Mus musculus Tent2 (Poly(A) RNA polymerase GLD2)

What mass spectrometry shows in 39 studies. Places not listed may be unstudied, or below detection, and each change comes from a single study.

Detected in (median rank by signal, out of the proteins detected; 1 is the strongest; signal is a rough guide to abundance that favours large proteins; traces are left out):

B cells	no. 2900 of 7500 (1 study)
activated CD4+ T cells	no. 2900 of 4800 (1 study)
microglia	no. 3900 of 8500 (2 studies, 3300 to 4500)
ML-1 cells	no. 3700 of 7100 (1 study)
pluripotent stem cells	no. 3800 of 7000 (1 study)
embryonic stem cells	no. 3400 of 4900 (3 studies, 3200 to 4800)
fibroblasts	no. 4400 of 7900 (1 study)
T cells	no. 4200 of 7400 (1 study)
splenic red pulp macrophages	no. 4200 of 6400 (1 study)
hematopoietic progenitor cells	no. 4300 of 6600 (1 study)
embryonic fibroblasts	no. 4600 of 7500 (4 studies, 4100 to 5600)
CD8+ T cells	no. 4400 of 6800 (4 studies, 4200 to 5200)
neural progenitor cells	no. 4300 of 6300 (1 study)
activated B cells	no. 4700 of 7800 (2 studies, 4700 to 4800)
spinal cord stem cell cultures	no. 4800 of 7700 (1 study)
blood progenitor cells	no. 5200 of 8300 (1 study)
somites	no. 5200 of 7800 (1 study)
spinal cord macrophages	no. 5400 of 8400 (1 study)
IMG microglial cells	no. 5400 of 7800 (2 studies, 4900 to 5800)
anterior presomitic mesoderm	no. 5400 of 7800 (1 study)

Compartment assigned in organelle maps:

nucleus, non-chromatin	E14TG2a cells

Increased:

LPS + IL-4 stimulation vs naive, in primary B cells from mouse lymph nodes, activated in culture: 4.3x (n=3)
CD3/CD28 stimulation for 48 h vs not stimulated, Foxk1 knockout, in CD8+ T cells from wild-type mice: 2.2x (n=4)
CYLD-deficient vs wild-type, day 4 of reprogramming, in mouse embryonic fibroblasts and early iPSC colonies during reprogramming with Yamanaka factors: 1.6x (n=3)
wild-type Citrobacter rodentium infection vs uninfected, in intestinal epithelial cells isolated from the colon of mice: 1.3x (n=2)
high-fat diet vs normal chow diet, in liver of mice: 1.6x (n=8)

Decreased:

cycloheximide vs none, during 4.5 h anti-CD3 restimulation, wild type, in in vitro activated cytotoxic T lymphocytes from mouse, maintained in IL-2: 1.6x (n=4)
6-AN/Cys@ZIF-8 (24 h) vs untreated, in mouse Hepa1-6 hepatoma cells: 1.6x (n=4)
LPS (24 h) vs untreated, in wild type cells, in immortalized adult-derived mouse microglial (IMG) cells: 1.5x (n=3)
IgE and IL-4 vs untreated, in cultured primary mouse mast cells: 1.6x (n=4)
IL-4 and IL-33 vs untreated, in cultured primary mouse mast cells: 1.8x (n=4)
IgE, IL-4 and IL-33 vs untreated, in cultured primary mouse mast cells: 3.4x (n=4)

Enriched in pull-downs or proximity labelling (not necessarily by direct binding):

HA-IKZF1 wild-type pull-down vs control cells pull-down, in anti-HA pull-downs from mouse B3 pre-B cells: quantified only in IKZF1 wild type (n=3)
Biotin-pd7SK pull-down vs scrambled Biotin-scr control, in streptavidin pull-downs with biotinylated RNA oligonucleotides from lysate of mouse NSC-34 cells: 12x (n=3)